## prp18 – Pre-mRNA-splicing factor 18 in Schizosaccharomyces pombe [O94406]

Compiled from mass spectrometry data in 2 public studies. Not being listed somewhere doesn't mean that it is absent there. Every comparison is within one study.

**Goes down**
  Schizosaccharomyces pombe whole-cell lysates; phosphate-free medium for 8 h vs before starvation: 1.6x
  Schizosaccharomyces pombe whole-cell lysates; phosphate-free medium for 12 h vs before starvation: 1.8x
  Schizosaccharomyces pombe whole-cell lysates; phosphate-free medium for 24 h vs before starvation: 1.9x
  culture medium of Schizosaccharomyces pombe cells grown in defined synthetic medium for 12 h; phosphate starvation for 12 h vs phosphate-replete medium: 2.5x (n=3)